## 26S proteasome regulatory subunit 8 homolog B (RPT6B) in Arabidopsis thaliana

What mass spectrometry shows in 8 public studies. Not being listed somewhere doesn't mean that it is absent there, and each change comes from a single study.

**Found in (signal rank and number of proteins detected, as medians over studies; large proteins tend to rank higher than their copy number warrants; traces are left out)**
• root  rank 2900 of 7100 (4 studies, 690 to 4300)
• whole plant  rank 5200 of 8500 (2 studies, 4100 to 6400)

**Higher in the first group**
• nitrogen starvation vs control with nitrogen, in Arabidopsis thaliana Col-0 plants: 1.6× (n=4)
• nitrogen starvation vs control with nitrogen, in atg5 knockout, in Arabidopsis thaliana plants: 1.9× (n=4)
• nitrogen starvation vs control with nitrogen, in atg7 knockout, in Arabidopsis thaliana plants: 1.8× (n=4)
• nitrogen starvation vs control with nitrogen, in atg8 nine-gene mutant, in Arabidopsis thaliana plants: 1.7× (n=4)

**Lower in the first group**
• carbon starvation vs control with carbon, in atg5 knockout, in Arabidopsis thaliana plants: 3.6× (n=4)
• carbon starvation vs control with carbon, in atg8 nine-gene mutant, in Arabidopsis thaliana plants: 3.5× (n=4)

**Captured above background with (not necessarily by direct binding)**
• PAG1 pull-down vs untagged Col-0 control, both with ATP, in affinity purifications from Arabidopsis thaliana seedlings: quantified only in PAG1 +ATP (n=3)
• RPT4a pull-down vs untagged Col-0 control, both with ATP, in affinity purifications from Arabidopsis thaliana seedlings: quantified only in RPT4a +ATP (n=3)
• 3HA-FBW2 pull-down in ago1-27 mutant vs Col-0 control, in anti-HA immunoprecipitates from Arabidopsis thaliana seedlings: quantified only in FBW2 in ago1-27 (n=4)